# Gallus gallus 40S ribosomal protein S7 (RPS7)

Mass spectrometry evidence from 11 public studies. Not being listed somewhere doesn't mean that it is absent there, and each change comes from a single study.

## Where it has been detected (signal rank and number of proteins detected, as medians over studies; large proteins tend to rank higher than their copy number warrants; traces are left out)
- midbrain	#60 of 5800 (1 study)
- chondrogenic micromass culture	#90 of 5900 (1 study)
- skeletal muscle	#51 of 1000 (1 study)
- DT40 cells	#220 of 5100 (2 studies, 120 to 310)
- liver	#180 of 3300 (2 studies, 140 to 220)
- embryonic fibroblasts	#160 of 2300 (1 study)
- brain	#270 of 6300 (1 study)
- bursa of Fabricius (Gallus gallus with Reticuloendotheliosis virus)	#1200 of 5600 (1 study)
- breast muscle	#800 of 1300 (1 study)

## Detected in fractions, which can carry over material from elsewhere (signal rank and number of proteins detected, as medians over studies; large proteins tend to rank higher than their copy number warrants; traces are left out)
- cultured cells, chromosome scaffold	#84 of 300 (1 study)
- DT40 cells, chromatin	#570 of 4200 (1 study)